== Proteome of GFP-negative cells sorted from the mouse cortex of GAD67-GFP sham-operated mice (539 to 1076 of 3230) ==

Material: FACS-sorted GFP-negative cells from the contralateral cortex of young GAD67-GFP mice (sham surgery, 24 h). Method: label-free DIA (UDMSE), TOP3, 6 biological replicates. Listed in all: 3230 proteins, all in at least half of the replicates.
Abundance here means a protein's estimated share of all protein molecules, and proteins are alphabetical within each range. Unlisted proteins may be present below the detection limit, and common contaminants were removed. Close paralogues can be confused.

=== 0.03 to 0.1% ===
• Aars1 – Alanine--tRNA ligase, cytoplasmic
• Abca13 – ATP-binding cassette sub-family A member 13
• Abca4 – Retinal-specific phospholipid-transporting ATPase ABCA4
• Abcb1a – ATP-dependent translocase ABCB1
• Abhd12 – Lysophosphatidylserine lipase ABHD12
• Acadm – Medium-chain specific acyl-CoA dehydrogenase, mitochondrial
• Acin1 – Apoptotic chromatin condensation inducer in the nucleus
• Acly – ATP-citrate synthase
• Acsbg1 – Long-chain-fatty-acid--CoA ligase ACSBG1
• Acsf2 – Medium-chain acyl-CoA ligase ACSF2, mitochondrial
• Acsl6 – Long-chain-fatty-acid--CoA ligase 6
• Actn1 – Alpha-actinin-1
• Ak2 – Adenylate kinase 2, mitochondrial
• Aldh5a1 – Succinate-semialdehyde dehydrogenase, mitochondrial
• Aldh6a1 – Methylmalonate-semialdehyde/malonate-semialdehyde dehydrogenase [acylating], mitochondrial
• Anp32b – Acidic leucine-rich nuclear phosphoprotein 32 family member B
• Anxa2 – Annexin A2
• Anxa6 – Annexin A6
• Anxa7 – Annexin A7
• Ap1b1 – AP-1 complex subunit beta-1
• Ap2a2 – AP-2 complex subunit alpha-2
• Ap2b1 – AP-2 complex subunit beta
• Api5 – Apoptosis inhibitor 5
• Apoe – Apolipoprotein E
• Arpc4 – Actin-related protein 2/3 complex subunit 4
• Arsb – Arylsulfatase B
• Asah1 – Acid ceramidase
• Asph – Aspartyl/asparaginyl beta-hydroxylase
• Atp1a1 – Sodium/potassium-transporting ATPase subunit alpha-1
• Atp5f1d – ATP synthase F(1) complex subunit delta, mitochondrial
• Atp5mg – ATP synthase F(0) complex subunit g, mitochondrial
• Atp6v1a – V-type proton ATPase catalytic subunit A
• Atp8b3 – Phospholipid-transporting ATPase IK
• Atr – Serine/threonine-protein kinase ATR
• B2m – Beta-2-microglobulin
• Bclaf1 – Bcl-2-associated transcription factor 1
• Bdh1 – D-beta-hydroxybutyrate dehydrogenase, mitochondrial
• Bin2 – Bridging integrator 2
• Bub3 – Mitotic checkpoint protein BUB3
• Cab39 – Calcium-binding protein 39
• Camk1 – Calcium/calmodulin-dependent protein kinase type 1
• Cand1 – Cullin-associated NEDD8-dissociated protein 1
• Capn11 – Calpain-11
• Caprin1 – Caprin-1
• Capza1 – F-actin-capping protein subunit alpha-1
• Card11 – Caspase recruitment domain-containing protein 11
• Cat – Catalase
• Ccdc134 – Coiled-coil domain-containing protein 134
• Ccdc88a – Girdin
• Cct2 – T-complex protein 1 subunit beta
• Cct3 – T-complex protein 1 subunit gamma
• Cct4 – T-complex protein 1 subunit delta
• Cct5 – T-complex protein 1 subunit epsilon
• Cct6a – T-complex protein 1 subunit zeta
• Cct7 – T-complex protein 1 subunit eta
• Cdc25a – M-phase inducer phosphatase 1
• Cdc37 – Hsp90 co-chaperone Cdc37
• Cdc42 – Cell division control protein 42 homolog
• Cdca7l – Cell division cycle-associated 7-like protein
• Cdk5rap2 – CDK5 regulatory subunit-associated protein 2
• Cenpe – Centromere-associated protein E
• Cenpv – Centromere protein V
• Cep290 – Centrosomal protein of 290 kDa
• Chd5 – Chromodomain-helicase-DNA-binding protein 5
• Chmp4b – Charged multivesicular body protein 4b
• Chtop – Chromatin target of PRMT1 protein
• Cirbp – Cold-inducible RNA-binding protein
• Cisd1 – CDGSH iron-sulfur domain-containing protein 1
• Ckap4 – Cytoskeleton-associated protein 4
• Cmpk1 – UMP-CMP kinase
• Col12a1 – Collagen alpha-1(XII) chain
• Col6a5 – Collagen alpha-5(VI) chain
• Copb2 – Coatomer subunit beta'
• Coro1b – Coronin-1B
• Cox5a – Cytochrome c oxidase subunit 5A, mitochondrial
• Cpsf1 – Cleavage and polyadenylation specificity factor subunit 1
• Cpsf6 – Cleavage and polyadenylation specificity factor subunit 6
• Cryba4 – Beta-crystallin A4
• Cse1l – Exportin-2
• Cst3 – Cystatin-C
• Cstf3 – Cleavage stimulation factor subunit 3
• Ctsb – Cathepsin B
• Ctsh – Pro-cathepsin H
• Ctsz – Cathepsin Z
• Cyfip1 – Cytoplasmic FMR1-interacting protein 1
• Cyth1 – Cytohesin-1
• D1Pas1 – Putative ATP-dependent RNA helicase Pl10
• Dars1 – Aspartate--tRNA ligase, cytoplasmic
• Dcps – m7GpppX diphosphatase
• Dctn1 – Dynactin subunit 1
• Dctn2 – Dynactin subunit 2
• Ddah1 – N(G),N(G)-dimethylarginine dimethylaminohydrolase 1
• Ddx1 – ATP-dependent RNA helicase DDX1
• Decr1 – 2,4-dienoyl-CoA reductase [(3E)-enoyl-CoA-producing], mitochondrial
• Dhx8 – ATP-dependent RNA helicase DHX8
• Dld – Dihydrolipoyl dehydrogenase, mitochondrial
• Dmd – Dystrophin
• Dmxl1 – DmX-like protein 1
• Dnm2 – Dynamin-2
• Dock10 – Dedicator of cytokinesis protein 10
• Dpysl3 – Dihydropyrimidinase-related protein 3
• Dr1 – Protein Dr1
• Dsp – Desmoplakin
• Echs1 – Enoyl-CoA hydratase, mitochondrial
• Eci1 – Enoyl-CoA delta isomerase 1, mitochondrial
• Efhd2 – EF-hand domain-containing protein D2
• Eftud2 – 116 kDa U5 small nuclear ribonucleoprotein component
• Ehd4 – EH domain-containing protein 4
• Eif1b – Eukaryotic translation initiation factor 1b
• Eif2s1 – Eukaryotic translation initiation factor 2 subunit 1
• Eif2s3x – Eukaryotic translation initiation factor 2 subunit 3, X-linked
• Eif3a – Eukaryotic translation initiation factor 3 subunit A
• Eif4h – Eukaryotic translation initiation factor 4H
• Eppk1 – Epiplakin
• Erlin2 – Erlin-2
• Esyt1 – Extended synaptotagmin-1
• Etfb – Electron transfer flavoprotein subunit beta
• Evpl – Envoplakin
• Exosc10 – Exosome complex component 10
• Ezr – Ezrin
• Fau – Ubiquitin-like FUBI-ribosomal protein eS30 fusion protein
• Fh – Fumarate hydratase, mitochondrial
• Fip1l1 – Pre-mRNA 3'-end-processing factor FIP1
• Fis1 – Mitochondrial fission 1 protein
• Fkbp1a – Peptidyl-prolyl cis-trans isomerase FKBP1A
• Flnb – Filamin-B
• Frem2 – FRAS1-related extracellular matrix protein 2
• Fubp1 – Far upstream element-binding protein 1
• Gatd3 – Glutamine amidotransferase-like class 1 domain-containing protein 3, mitochondrial
• Gatm – Glycine amidinotransferase, mitochondrial
• Gfap – Glial fibrillary acidic protein
• Glod4 – Glyoxalase domain-containing protein 4
• Glyr1 – Cytokine-like nuclear factor N-PAC
• Gnai1 – Guanine nucleotide-binding protein G(i) subunit alpha-1
• Gnb1 – Guanine nucleotide-binding protein G(I)/G(S)/G(T) subunit beta-1
• Golga4 – Golgin subfamily A member 4
• Gpx1 – Glutathione peroxidase 1
• Gsn – Gelsolin
• Gvin1 – Interferon-induced very large GTPase 1
• H1-4 – Histone H1.4
• H2bc1 – Histone H2B type 1-A
• Hadh – Hydroxyacyl-coenzyme A dehydrogenase, mitochondrial
• Hcls1 – Hematopoietic lineage cell-specific protein
• Hdac1 – Histone deacetylase 1
• Hdlbp – Vigilin
• Hint1 – Adenosine 5'-monophosphoramidase HINT1
• Hip1 – Huntingtin-interacting protein 1
• Hk2 – Hexokinase-2
• Hk3 – Hexokinase-3
• Hmmr – Hyaluronan mediated motility receptor
• Hmox2 – Heme oxygenase 2
• Hnrnpll – Heterogeneous nuclear ribonucleoprotein L-like
• Hnrnpul1 – Heterogeneous nuclear ribonucleoprotein U-like protein 1
• Hprt1 – Hypoxanthine-guanine phosphoribosyltransferase
• Hsd17b4 – Peroxisomal multifunctional enzyme type 2
• Huwe1 – E3 ubiquitin-protein ligase HUWE1
• Ilk – Scaffold protein ILK
• Immt – MICOS complex subunit Mic60
• Impa1 – Inositol monophosphatase 1
• Itgb1 – Integrin beta-1
• Itgb2 – Integrin beta-2
• Itsn1 – Intersectin-1
• Jcad – Junctional cadherin 5-associated protein
• Kndc1 – Kinase non-catalytic C-lobe domain-containing protein 1
• Krt19 – Keratin, type I cytoskeletal 19
• Ktn1 – Kinectin
• Lama2 – Laminin subunit alpha-2
• Lap3 – Cytosol aminopeptidase
• Lbr – Delta(14)-sterol reductase LBR
• Loxhd1 – Lipoxygenase homology domain-containing protein 1
• Lpcat2 – Lysophosphatidylcholine acyltransferase 2
• Lrrc8c – Volume-regulated anion channel subunit LRRC8C
• Lrrk2 – Leucine-rich repeat serine/threonine-protein kinase 2
• Lsm2 – U6 snRNA-associated Sm-like protein LSm2
• Lsm4 – U6 snRNA-associated Sm-like protein LSm4
• Lsp1 – Lymphocyte-specific protein 1
• Magohb – Protein mago nashi homolog 2
• Maoa – Amine oxidase [flavin-containing] A
• Mapk1 – Mitogen-activated protein kinase 1
• Mapre1 – Microtubule-associated protein RP/EB family member 1
• Mlec – Malectin
• Msh6 – DNA mismatch repair protein Msh6
• Mtdh – Protein LYRIC
• Myh11 – Myosin-11
• Myh8 – Myosin-8
• Myo3b – Myosin-IIIb
• Myo5a – Unconventional myosin-Va
• Naga – Alpha-N-acetylgalactosaminidase
• Nap1l1 – Nucleosome assembly protein 1-like 1
• Nap1l4 – Nucleosome assembly protein 1-like 4
• Ncf4 – Neutrophil cytosol factor 4
• Ndufa9 – NADH dehydrogenase [ubiquinone] 1 alpha subcomplex subunit 9, mitochondrial
• Ndufb10 – NADH dehydrogenase [ubiquinone] 1 beta subcomplex subunit 10
• Ndufs1 – NADH-ubiquinone oxidoreductase 75 kDa subunit, mitochondrial
• Ndufs2 – NADH dehydrogenase [ubiquinone] iron-sulfur protein 2, mitochondrial
• Ndufs3 – NADH dehydrogenase [ubiquinone] iron-sulfur protein 3, mitochondrial
• Ndufv2 – NADH dehydrogenase [ubiquinone] flavoprotein 2, mitochondrial
• Nktr – NK-tumor recognition protein
• Nnt – NAD(P) transhydrogenase, mitochondrial
• Nom1 – Nucleolar MIF4G domain-containing protein 1
• Nop58 – Nucleolar protein 58
• Nsd1 – Histone-lysine N-methyltransferase, H3 lysine-36 specific
• Nucb1 – Nucleobindin-1
• Nup107 – Nuclear pore complex protein Nup107
• Nwd1 – NACHT domain- and WD repeat-containing protein 1
• Ofd1 – Centriole and centriolar satellite protein OFD1
• Ogdh – 2-oxoglutarate dehydrogenase complex component E1
• Ostf1 – Osteoclast-stimulating factor 1
• Otub1 – Ubiquitin thioesterase OTUB1
• Pa2g4 – Proliferation-associated protein 2G4
• Papss1 – Bifunctional 3'-phosphoadenosine 5'-phosphosulfate synthase 1
• Pbrm1 – Protein polybromo-1
• Pc – Pyruvate carboxylase, mitochondrial
• Pclo – Protein piccolo
• Pcm1 – Pericentriolar material 1 protein
• Pdxk – Pyridoxal kinase
• Pea15 – Astrocytic phosphoprotein PEA-15
• Pfn2 – Profilin-2
• Phldb2 – Pleckstrin homology-like domain family B member 2
• Phyhd1 – Phytanoyl-CoA dioxygenase domain-containing protein 1
• Picalm – Phosphatidylinositol-binding clathrin assembly protein
• Pls3 – Plastin-3
• Plxna2 – Plexin-A2
• Pnn – Pinin
• Pon3 – Serum paraoxonase/lactonase 3
• Ppp2ca – Serine/threonine-protein phosphatase 2A catalytic subunit alpha isoform
• Prdx3 – Thioredoxin-dependent peroxide reductase, mitochondrial
• Prkcsh – Glucosidase 2 subunit beta
• Prmt1 – Protein arginine N-methyltransferase 1
• Prpf3 – U4/U6 small nuclear ribonucleoprotein Prp3
• Prpf8 – Pre-mRNA-processing-splicing factor 8
• Psat1 – Phosphoserine aminotransferase
• Psip1 – PC4 and SFRS1-interacting protein
• Psma1 – Proteasome subunit alpha type-1
• Psma2 – Proteasome subunit alpha type-2
• Psma4 – Proteasome subunit alpha type-4
• Psma5 – Proteasome subunit alpha type-5
• Psma6 – Proteasome subunit alpha type-6
• Psmb1 – Proteasome subunit beta type-1
• Psmb8 – Proteasome subunit beta type-8
• Psmc2 – 26S proteasome regulatory subunit 7
• Psmc3 – 26S proteasome regulatory subunit 6A
• Psmc5 – 26S proteasome regulatory subunit 8
• Psmc6 – 26S proteasome regulatory subunit 10B
• Psmd11 – 26S proteasome non-ATPase regulatory subunit 11
• Psmd12 – 26S proteasome non-ATPase regulatory subunit 12
• Psmd2 – 26S proteasome non-ATPase regulatory subunit 2
• Psmd6 – 26S proteasome non-ATPase regulatory subunit 6
• Psme3 – Proteasome activator complex subunit 3
• Pspc1 – Paraspeckle component 1
• Ptbp1 – Polypyrimidine tract-binding protein 1
• Ptpn23 – Tyrosine-protein phosphatase non-receptor type 23
• Ptpn6 – Tyrosine-protein phosphatase non-receptor type 6
• Qdpr – Dihydropteridine reductase
• Rab10 – Ras-related protein Rab-10
• Rab15 – Ras-related protein Rab-15
• Rab1b – Ras-related protein Rab-1B
• Rab6a – Ras-related protein Rab-6A
• Rabl6 – Rab-like protein 6
• Raly – RNA-binding protein Raly
• Ranbp1 – Ran-specific GTPase-activating protein
• Ranbp2 – E3 SUMO-protein ligase RanBP2
• Ranbp3 – Ran-binding protein 3
• Rangap1 – Ran GTPase-activating protein 1
• Rap1a – Ras-related protein Rap-1A
• Rb1cc1 – RB1-inducible coiled-coil protein 1
• Rbbp7 – Histone-binding protein RBBP7
• Rdx – Radixin
• Rnasel – 2-5A-dependent ribonuclease
• Rnpep – Aminopeptidase B
• Rock1 – Rho-associated protein kinase 1
• Rpl18a – Large ribosomal subunit protein eL20
• Rpl26 – Large ribosomal subunit protein uL24
• Rpl28 – Large ribosomal subunit protein eL28
• Rpl34 – Large ribosomal subunit protein eL34
• Rpl35 – Large ribosomal subunit protein uL29
• Rpl35a – Large ribosomal subunit protein eL33
• Rpl37a – Large ribosomal subunit protein eL43
• Rplp2 – Large ribosomal subunit protein P2
• Rps14 – Small ribosomal subunit protein uS11
• Rps16 – Small ribosomal subunit protein uS9
• Rtcb – RNA-splicing ligase RtcB homolog
• Ruvbl1 – RuvB-like 1
• Ruvbl2 – RuvB-like 2
• Ryr1 – Ryanodine receptor 1
• Ryr3 – Ryanodine receptor 3
• S100a9 – Protein S100-A9
• Sae1 – SUMO-activating enzyme subunit 1
• Safb – Scaffold attachment factor B1
• Samhd1 – Deoxynucleoside triphosphate triphosphohydrolase SAMHD1
• Sarnp – SAP domain-containing ribonucleoprotein
• Sbf1 – Myotubularin-related protein 5
• Sec61b – Protein transport protein Sec61 subunit beta
• Septin2 – Septin-2
• Septin7 – Septin-7
• Serpinh1 – Serpin H1
• Sf1 – Splicing factor 1
• Sf3a1 – Splicing factor 3A subunit 1
• Sf3a3 – Splicing factor 3A subunit 3
• Sf3b6 – Splicing factor 3B subunit 6
• Sipa1l1 – Signal-induced proliferation-associated 1-like protein 1
• Slc25a11 – Mitochondrial 2-oxoglutarate/malate carrier protein
• Slc6a11 – Sodium- and chloride-dependent GABA transporter 3
• Smap – Small acidic protein
• Smarcc2 – SWI/SNF complex subunit SMARCC2
• Smtn – Smoothelin
• Snrnp70 – U1 small nuclear ribonucleoprotein 70 kDa
• Snrpa – U1 small nuclear ribonucleoprotein A
• Snrpa1 – U2 small nuclear ribonucleoprotein A'
• Snrpb – Small nuclear ribonucleoprotein-associated protein B
• Snrpd2 – Small nuclear ribonucleoprotein Sm D2
• Snrpe – Small nuclear ribonucleoprotein E
• Snu13 – NHP2-like protein 1
• Snx2 – Sorting nexin-2
• Snx3 – Sorting nexin-3
• Snx5 – Sorting nexin-5
• Sod2 – Superoxide dismutase [Mn], mitochondrial
• Specc1l – Cytospin-A
• Spen – Msx2-interacting protein
• Sqor – Sulfide:quinone oxidoreductase, mitochondrial
• Sri – Sorcin
• Srrm2 – Serine/arginine repetitive matrix protein 2
• Srrt – Serrate RNA effector molecule homolog
• Srsf10 – Serine/arginine-rich splicing factor 10
• Srsf6 – Serine/arginine-rich splicing factor 6
• Ssr1 – Translocon-associated protein subunit alpha
• Ssr3 – Translocon-associated protein subunit gamma
• Sting1 – Stimulator of interferon genes protein
• Stmn1 – Stathmin
• Strap – Serine-threonine kinase receptor-associated protein
• Stx7 – Syntaxin-7
• Sucla2 – Succinate--CoA ligase [ADP-forming] subunit beta, mitochondrial
• Suclg2 – Succinate--CoA ligase [GDP-forming] subunit beta, mitochondrial
• Sult1d1 – Sulfotransferase 1 family member D1
• Sumo2 – Small ubiquitin-related modifier 2
• Synm – Synemin
• Tcerg1 – Transcription elongation regulator 1
• Tcp1 – T-complex protein 1 subunit alpha
• Tf – Serotransferrin
• Thrap3 – Thyroid hormone receptor-associated protein 3
• Tjp1 – Tight junction protein 1
• Tnrc18 – Trinucleotide repeat-containing gene 18 protein
• Tom1l2 – TOM1-like protein 2
• Tpp1 – Tripeptidyl-peptidase 1
• Trank1 – TPR and ankyrin repeat-containing protein 1
• Tst – Thiosulfate sulfurtransferase
• Tuba4a – Tubulin alpha-4A chain
• Twf2 – Twinfilin-2
• U2af1 – Splicing factor U2AF 35 kDa subunit
• U2af2 – Splicing factor U2AF 65 kDa subunit
• Uba2 – SUMO-activating enzyme subunit 2
• Ube2i – SUMO-conjugating enzyme UBC9
• Ube2v2 – Ubiquitin-conjugating enzyme E2 variant 2
• Uggt1 – UDP-glucose:glycoprotein glucosyltransferase 1
• Uqcr10 – Cytochrome b-c1 complex subunit 9
• Uqcrb – Cytochrome b-c1 complex subunit 7
• Uqcrfs1 – Cytochrome b-c1 complex subunit Rieske, mitochondrial
• Usp36 – Ubiquitin carboxyl-terminal hydrolase 36
• Usp5 – Ubiquitin carboxyl-terminal hydrolase 5
• Vamp2 – Vesicle-associated membrane protein 2
• Vamp3 – Vesicle-associated membrane protein 3
• Vapa – Vesicle-associated membrane protein-associated protein A
• Vapb – Vesicle-associated membrane protein-associated protein B
• Vat1 – Synaptic vesicle membrane protein VAT-1 homolog
• Vcl – Vinculin
• Virma – Protein virilizer homolog
• Vps35 – Vacuolar protein sorting-associated protein 35
• Wars1 – Tryptophan--tRNA ligase, cytoplasmic
• Wdfy3 – WD repeat and FYVE domain-containing protein 3
• Xirp2 – Xin actin-binding repeat-containing protein 2
• Xpo1 – Exportin-1
• Zgrf1 – 5'-3' DNA helicase ZGRF1
• Znf318 – Zinc finger protein 318

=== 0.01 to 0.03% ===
• Abcb1b – ATP-dependent translocase ABCB1
• Acaa1a – 3-ketoacyl-CoA thiolase A, peroxisomal
• Acadvl – Very long-chain specific acyl-CoA dehydrogenase, mitochondrial
• Actl6a – Actin-like protein 6A
• Adh5 – Alcohol dehydrogenase class-3
• Aifm1 – Apoptosis-inducing factor 1, mitochondrial
• Akr1a1 – Aldo-keto reductase family 1 member A1
• Amph – Amphiphysin
• Arcn1 – Coatomer subunit delta
• Arf2 – ADP-ribosylation factor 2
• Arl6ip5 – PRA1 family protein 3
• Arpc1b – Actin-related protein 2/3 complex subunit 1B
• Asap2 – Arf-GAP with SH3 domain, ANK repeat and PH domain-containing protein 2
• Atic – Bifunctional purine biosynthesis protein ATIC
• Atp1a4 – Sodium/potassium-transporting ATPase subunit alpha-4
• Atp1b2 – Sodium/potassium-transporting ATPase subunit beta-2
• Atp6v1b2 – V-type proton ATPase subunit B, brain isoform
• Brwd1 – Bromodomain and WD repeat-containing protein 1
• Ca2 – Carbonic anhydrase 2
• Ca4 – Carbonic anhydrase 4
• Cacybp – Calcyclin-binding protein
• Cad – Multifunctional protein CAD
• Capg – Macrophage-capping protein
• Cbx5 – Chromobox protein homolog 5
• Ccar1 – Cell division cycle and apoptosis regulator protein 1
• Cdc42ep4 – Cdc42 effector protein 4
• Cetn2 – Centrin-2
• Chchd3 – MICOS complex subunit Mic19
• Clip1 – CAP-Gly domain-containing linker protein 1
• Cntln – Centlein
• Col7a1 – Collagen alpha-1(VII) chain
• Copa – Coatomer subunit alpha
• Copb1 – Coatomer subunit beta
• Cope – Coatomer subunit epsilon
• Cox5b – Cytochrome c oxidase subunit 5B, mitochondrial
• Cpne7 – Copine-7
• Cul9 – Cullin-9
• Cyb5b – Cytochrome b5 type B
• Dazap1 – DAZ-associated protein 1
• Ddx19a – ATP-dependent RNA helicase DDX19A
• Dkc1 – H/ACA ribonucleoprotein complex subunit DKC1
• Dlst – Dihydrolipoyllysine-residue succinyltransferase component of 2-oxoglutarate dehydrogenase complex, mitochondrial
• Dnaja2 – DnaJ homolog subfamily A member 2
• Dnajb11 – DnaJ homolog subfamily B member 11
• Dync1i2 – Cytoplasmic dynein 1 intermediate chain 2
• Dynll2 – Dynein light chain 2, cytoplasmic
• Ech1 – Delta(3,5)-Delta(2,4)-dienoyl-CoA isomerase, mitochondrial
• Emc2 – ER membrane protein complex subunit 2
• Emc8 – ER membrane protein complex subunit 8
• Ep400 – E1A-binding protein p400
• Esd – S-formylglutathione hydrolase
• Fasn – Fatty acid synthase
• Fat3 – Protocadherin Fat 3
• Fbl – rRNA 2'-O-methyltransferase fibrillarin
• Fermt2 – Fermitin family homolog 2
• Fkbp3 – Peptidyl-prolyl cis-trans isomerase FKBP3
• Fkbp4 – Peptidyl-prolyl cis-trans isomerase FKBP4
• Flnc – Filamin-C
• Fsd1 – Fibronectin type III and SPRY domain-containing protein 1
• Gda – Guanine deaminase
• Gli3 – Transcriptional activator GLI3
• Glo1 – Lactoylglutathione lyase
• Gmip – GEM-interacting protein
• Gnas – Guanine nucleotide-binding protein G(s) subunit alpha isoforms XLas
• H2-D1 – H-2 class I histocompatibility antigen, D-B alpha chain
• Hk1 – Hexokinase-1
• Hmgcs2 – Hydroxymethylglutaryl-CoA synthase, mitochondrial
• Hsd17b11 – Estradiol 17-beta-dehydrogenase 11
• Hspa2 – Heat shock-related 70 kDa protein 2
• Hyou1 – Hypoxia up-regulated protein 1
• Itpa – Inosine triphosphate pyrophosphatase
• Itpr3 – Inositol 1,4,5-trisphosphate-gated calcium channel ITPR3
• Ivd – Isovaleryl-CoA dehydrogenase, mitochondrial
• Kctd8 – BTB/POZ domain-containing protein KCTD8
• Kif5b – Kinesin-1 heavy chain
• Krt7 – Keratin, type II cytoskeletal 7
• Lama1 – Laminin subunit alpha-1
• Lgals9 – Galectin-9
• Lonp1 – Lon protease homolog, mitochondrial
• Lrpap1 – Alpha-2-macroglobulin receptor-associated protein
• Lsm8 – U6 snRNA-associated Sm-like protein LSm8
• Lyn – Tyrosine-protein kinase Lyn
• Lyst – Lysosomal-trafficking regulator
• Macroh2a2 – Core histone macro-H2A.2
• Manf – Mesencephalic astrocyte-derived neurotrophic factor
• Mms22l – Protein MMS22-like
• Mtatp8 – ATP synthase F(0) complex subunit 8
• Mthfd1 – C-1-tetrahydrofolate synthase, cytoplasmic
• Myo5b – Unconventional myosin-Vb
• Napa – Alpha-soluble NSF attachment protein
• Nars1 – Asparagine--tRNA ligase, cytoplasmic
• Ndufa10 – NADH dehydrogenase [ubiquinone] 1 alpha subcomplex subunit 10, mitochondrial
• Ndufa13 – NADH dehydrogenase [ubiquinone] 1 alpha subcomplex subunit 13
• Ndufb3 – NADH dehydrogenase [ubiquinone] 1 beta subcomplex subunit 3
• Ndufv1 – NADH dehydrogenase [ubiquinone] flavoprotein 1, mitochondrial
• Nin – Ninein
• Nrap – Nebulin-related-anchoring protein
• Nudt21 – Cleavage and polyadenylation specificity factor subunit 5
• Nup62 – Nuclear pore glycoprotein p62
• Nwd2 – NACHT and WD repeat domain-containing protein 2
• Osbpl3 – Oxysterol-binding protein-related protein 3
• Oxr1 – Oxidation resistance protein 1
• P2ry12 – P2Y purinoceptor 12
• Paics – Bifunctional phosphoribosylaminoimidazole carboxylase/phosphoribosylaminoimidazole succinocarboxamide synthetase
• Parp1 – Poly [ADP-ribose] polymerase 1
• Parp14 – Protein mono-ADP-ribosyltransferase PARP14
• Pcnp – PEST proteolytic signal-containing nuclear protein
• Pdcd6ip – Programmed cell death 6-interacting protein
• Pde4dip – Myomegalin
• Pdha1 – Pyruvate dehydrogenase E1 component subunit alpha, somatic form, mitochondrial
• Pgm1 – Phosphoglucomutase-1
• Pgm2 – Phosphopentomutase
• Pitpna – Phosphatidylinositol transfer protein alpha isoform
• Plce1 – 1-phosphatidylinositol 4,5-bisphosphate phosphodiesterase epsilon-1
• Pld4 – 5'-3' exonuclease PLD4
• Ppt1 – Palmitoyl-protein thioesterase 1
• Prkar1a – cAMP-dependent protein kinase type I-alpha regulatory subunit
• Prpf40a – Pre-mRNA-processing factor 40 homolog A
• Psma3 – Proteasome subunit alpha type-3
• Psme2 – Proteasome activator complex subunit 2
• Ptbp2 – Polypyrimidine tract-binding protein 2
• Rab43 – Ras-related protein Rab-43
• Rac1 – Ras-related C3 botulinum toxin substrate 1
• Rbm14 – RNA-binding protein 14
• Rbmx – RNA-binding motif protein, X chromosome
• Rcc1 – Regulator of chromosome condensation
• Rnh1 – Ribonuclease inhibitor
• Rpl13a – Large ribosomal subunit protein uL13
• Rpl23 – Large ribosomal subunit protein uL14
• Rpl36a – Large ribosomal subunit protein eL42
• Rps24 – Small ribosomal subunit protein eS24
• S100a1 – Protein S100-A1
• S100b – Protein S100-B
• Sart3 – Spliceosome associated factor 3, U4/U6 recycling protein
• Scamp2 – Secretory carrier-associated membrane protein 2
• Sephs1 – Selenide, water dikinase 1
• Setx – Probable helicase senataxin
• Sfxn5 – Sideroflexin-5
• Sgpl1 – Sphingosine-1-phosphate lyase 1
• Slc25a1 – Tricarboxylate transport protein, mitochondrial
• Smarca5 – SWI/SNF-related matrix-associated actin-dependent regulator of chromatin subfamily A member 5
• Snx12 – Sorting nexin-12
• Sparc – SPARC
• Spcs1 – Signal peptidase complex subunit 1
• Srrm1 – Serine/arginine repetitive matrix protein 1
• Srsf4 – Serine/arginine-rich splicing factor 4
• Ssrp1 – FACT complex subunit SSRP1
• Supt16h – FACT complex subunit SPT16
• Svil – Supervillin
• Tcea1 – Transcription elongation factor A protein 1
• Tcof1 – Treacle protein
• Thop1 – Thimet oligopeptidase
• Tmed5 – Transmembrane emp24 domain-containing protein 5
• Tomm70 – Mitochondrial import receptor subunit TOM70
• Tpd52 – Tumor protein D52
• Tubb3 – Tubulin beta-3 chain
• Txnl1 – Thioredoxin-like protein 1
• Ube2d3 – Ubiquitin-conjugating enzyme E2 D3
• Ubqln4 – Ubiquilin-4
• Vars1 – Valine--tRNA ligase
• Vasp – Vasodilator-stimulated phosphoprotein
• Vrk1 – Serine/threonine-protein kinase VRK1
• Vwa8 – von Willebrand factor A domain-containing protein 8
• Wasf2 – Actin-binding protein WASF2
• Znf106 – Zinc finger protein 106